## Protein content of human OCI-AML3 acute myeloid leukemia cells (Glu-C digest) [1-323 of 2908]

OCI-AML3 is an established human acute myeloid leukemia cell line, sampled here in ordinary steady-state culture. Whole-cell lysates were digested with Glu-C, an endoproteinase that cuts after glutamate rather than after lysine or arginine like trypsin. Peptides were searched against a sample-specific database built from the cells' own genome and transcriptome sequences, which allows protein variants to be detected.

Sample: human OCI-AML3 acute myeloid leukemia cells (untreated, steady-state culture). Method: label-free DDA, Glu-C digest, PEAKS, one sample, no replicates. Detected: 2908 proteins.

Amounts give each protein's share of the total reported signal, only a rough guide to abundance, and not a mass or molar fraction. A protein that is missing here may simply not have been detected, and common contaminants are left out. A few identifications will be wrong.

rank	gene	share (%)
1	HSPD1	3.5
2	VIM	2.9
3	ENO1	2
4	P4HB	1.7
5	MSN	1.6
6	NCL	1.4
7	HSP90AA1	1.4
8	LMNB1	1.3
9	HSPA8	1.3
10	HSP90AB1	1.2
11	MYH9	1.1
12	PGK1	0.95
13	STMN1	0.79
14	CALM2	0.79
15	PPIA	0.78
16	EEF2	0.78
17	CORO1A	0.76
18	HSPA5	0.75
19	PARP1	0.72
20	TLN1	0.68
21	PDIA3	0.66
22	HNRNPM	0.61
23	CCT8	0.6
24	SOD1	0.59
25	RNH1	0.59
26	PARK7	0.59
27	FABP5	0.56
28	EEF1A1	0.53
29	H4C1	0.53
30	PFN1	0.52
31	TPI1	0.52
32	ATP5F1B	0.52
33	ANXA2	0.5
34	FLNA	0.49
35	HSP90B1	0.49
36	CCT2	0.47
37	PSME1	0.45
38	BASP1	0.44
39	RPS3A	0.43
40	TRIM28	0.42
41	YARS1	0.41
42	FKBP4	0.41
43	RPS12	0.41
44	CFL1	0.4
45	AARS1	0.38
46	ERP29	0.37
47	CALR	0.37
48	EPRS1	0.37
49	XRCC6	0.36
50	PTBP1	0.36
51	TAGLN2	0.36
52	UBA1	0.35
53	KPNB1	0.34
54	CLIC1	0.33
55	PRDX3	0.33
56	HSPE1	0.33
57	TUFM	0.33
58	ANP32A	0.31
59	PEBP1	0.31
60	PRKCSH	0.31
61	XRCC5	0.31
62	TKT	0.3
63	PRKDC	0.3
64	LGALS1	0.29
65	CKAP4	0.29
66	TCP1	0.29
67	PDIA4	0.29
68	RPS19	0.29
69	IDH1	0.28
70	HSPA9	0.28
71	SUB1	0.28
72	TPR	0.27
73	RPS17	0.27
74	VCP	0.27
75	HMGB1	0.27
76	MTPN	0.26
77	PCNA	0.25
78	RPL35	0.25
79	IQGAP1	0.25
80	PKM	0.25
81	CCT4	0.24
82	MTHFD1	0.24
83	HNRNPL	0.23
84	CAPRIN1	0.23
85	NACA	0.23
86	RPS7	0.22
87	RPN1	0.22
88	TXN	0.22
89	RAN	0.22
90	DHX9	0.22
91	RPL12	0.22
92	CLTC	0.21
93	LAP3	0.21
94	EZR	0.21
95	GSTP1	0.2
96	HNRNPA2B1	0.2
97	PHGDH	0.2
98	IMPDH2	0.2
99	OXCT1	0.2
100	CAPG	0.2
101	ARHGDIA	0.2
102	EEF1B2	0.2
103	LONP1	0.2
104	ECH1	0.19
105	HSPA4	0.19
106	SSB	0.19
107	KPNA2	0.19
108	LDHB	0.19
109	PDIA6	0.18
110	CANX	0.18
111	RPS21	0.18
112	LMNA	0.18
113	RPL32	0.18
114	HNRNPH1	0.18
115	MRPL12	0.18
116	KHDRBS1	0.18
117	PTGES3	0.18
118	ACLY	0.18
119	RPS3	0.17
120	VDAC1	0.17
121	PRDX5	0.17
122	RPS28	0.17
123	MNDA	0.17
124	WDR1	0.17
125	NEDD8	0.17
126	SRSF3	0.17
127	HNRNPA3	0.17
128	TALDO1	0.17
129	ATP5PF	0.16
130	EEF1D	0.16
131	PHB1	0.16
132	MDH2	0.16
133	FEN1	0.16
134	COTL1	0.16
135	RPS20	0.16
136	RPL23	0.16
137	COX5A	0.16
138	YWHAB	0.16
139	YWHAE	0.16
140	ALDOA	0.16
141	DYNC1H1	0.15
142	RUVBL2	0.15
143	CHCHD3	0.15
144	SUPT16H	0.15
145	HSPA1A	0.15
146	PRDX1	0.15
147	PSMA5	0.15
148	SF3B2	0.15
149	RPL7A	0.14
150	HNRNPF	0.14
151	SNU13	0.14
152	RPL21	0.14
153	PFDN2	0.14
154	ANP32B	0.13
155	RPL4	0.13
156	SNRPA1	0.13
157	MCM7	0.13
158	EIF4A1	0.13
159	G3BP1	0.13
160	CES1	0.13
161	FASN	0.13
162	PYCR2	0.13
163	ACAT1	0.13
164	MTDH	0.13
165	NOP58	0.13
166	TARS1	0.13
167	SRSF7	0.13
168	YBX1	0.13
169	RPS2	0.13
170	DPYSL2	0.12
171	ACTR3	0.12
172	HNRNPUL2	0.12
173	ARF1	0.12
174	RPS14	0.12
175	MCM6	0.12
176	PTPRC	0.12
177	BCAP31	0.11
178	CCT6A	0.11
179	LBR	0.11
180	PABPC1	0.11
181	LMNB2	0.11
182	AHSA1	0.11
183	RPL3	0.11
184	CLPP	0.11
185	PRPF19	0.11
186	PRDX6	0.11
187	ACIN1	0.11
188	CAPZB	0.11
189	LRPPRC	0.1
190	YWHAQ	0.1
191	VAMP8	0.1
192	EIF3G	0.1
193	RPS25	0.1
194	INPP5D	0.1
195	THRAP3	0.1
196	LCP1	0.1
197	ATIC	0.1
198	RPS27	0.1
199	PSME2	0.1
200	BSG	0.1
201	MX1	0.1
202	YWHAG	0.1
203	DNAJC8	0.1
204	CAND1	0.099
205	DDX5	0.099
206	U2AF2	0.098
207	TYMP	0.098
208	HMGN2	0.098
209	COPB1	0.097
210	RPL11	0.097
211	KARS1	0.097
212	CDC37	0.096
213	HYOU1	0.095
214	HADHA	0.095
215	RPL13	0.094
216	RPLP0	0.094
217	CD44	0.094
218	ITGB2	0.093
219	EIF5B	0.093
220	SART1	0.093
221	RPS5	0.093
222	CYCS	0.092
223	ALDH18A1	0.092
224	CCAR2	0.092
225	SF3A1	0.091
226	TXNDC5	0.091
227	EIF3C	0.09
228	CAD	0.09
229	PPM1G	0.09
230	GLRX3	0.089
231	ADH5	0.089
232	PPIB	0.089
233	PLIN3	0.088
234	SND1	0.087
235	ERH	0.087
236	PSIP1	0.087
237	SDHA	0.087
238	COPA	0.086
239	PSMC5	0.086
240	EIF2S2	0.086
241	KHSRP	0.085
242	RCC1	0.084
243	GARS1	0.084
244	ILF2	0.083
245	TMSB10	0.083
246	COX4I1	0.083
247	PCBP1	0.083
248	PSMC3	0.083
249	RPN2	0.082
250	TRAP1	0.081
251	IFI16	0.08
252	ETFB	0.08
253	TXLNA	0.08
254	RPL22	0.079
255	GART	0.079
256	MCM4	0.079
257	ATP5F1C	0.079
258	EEA1	0.079
259	GATD3	0.078
260	C1QBP	0.078
261	NARS1	0.078
262	LETM1	0.077
263	MCM2	0.077
264	PDCD6IP	0.077
265	ACADM	0.077
266	NSF	0.077
267	GMPS	0.076
268	BANF1	0.076
269	NUDC	0.076
270	RAC2	0.075
271	CHD4	0.073
272	RPL10A	0.073
273	GOT2	0.073
274	KIF5B	0.073
275	IGF2BP2	0.073
276	SMC3	0.073
277	ARPC1B	0.072
278	APEX1	0.071
279	SMC2	0.071
280	DEK	0.07
281	COMT	0.07
282	RAB5C	0.07
283	EIF3A	0.07
284	S100A4	0.07
285	ARHGDIB	0.069
286	ANXA5	0.069
287	SFPQ	0.069
288	SSRP1	0.069
289	GLUD1	0.068
290	COPB2	0.067
291	HNMT	0.067
292	TXNL1	0.067
293	GLO1	0.066
294	SNX3	0.066
295	DDX21	0.066
296	CLIC4	0.065
297	H1-2	0.065
298	TOR1AIP1	0.065
299	MAP4	0.064
300	ALDH9A1	0.064
301	XPO1	0.064
302	SARS1	0.063
303	H1-4	0.063
304	ASS1	0.062
305	NHERF1	0.062
306	USP5	0.062
307	ATP5PD	0.062
308	FUBP3	0.062
309	CCT7	0.061
310	LASP1	0.061
311	SNRPB	0.061
312	ATP5PB	0.06
313	TOP2A	0.059
314	ATP5ME	0.059
315	EFTUD2	0.059
316	DKC1	0.059
317	LMAN1	0.059
318	UQCRC2	0.058
319	PSMC1	0.058
320	ETFA	0.058
321	RSL1D1	0.058
322	CLNS1A	0.058
323	ARHGAP45	0.058

Chaperones (HSPD1, HSP90, HSPA8, protein disulfide-isomerases), glycolytic enzymes and cytoskeletal proteins lead the list, as expected for a proliferating cultured cell. Cytoskeletal proteins such as moesin and the haematopoietic coronin-1A sit near the top. Because Glu-C produces different peptides from trypsin, the relative ranks of individual proteins can differ from those seen in tryptic digests.